# Zeb1, Zinc finger E-box-binding homeobox 1 in Rattus norvegicus [Q62947]

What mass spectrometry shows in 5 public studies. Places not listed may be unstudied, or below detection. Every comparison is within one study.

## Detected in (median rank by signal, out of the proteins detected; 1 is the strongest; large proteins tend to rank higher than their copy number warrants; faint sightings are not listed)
thymus | rank 1900 of 3800 (1 study)
heart | rank 4200 of 6700 (1 study)
primitive heart tube | rank 4400 of 7100 (1 study)
neurointermediate lobe of pituitary | rank 5200 of 7800 (1 study)

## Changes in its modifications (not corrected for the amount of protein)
S678 phosphorylation (Q62947): differentiated rat L6 myotubes | TPA vs untreated | 47-fold higher (n=3)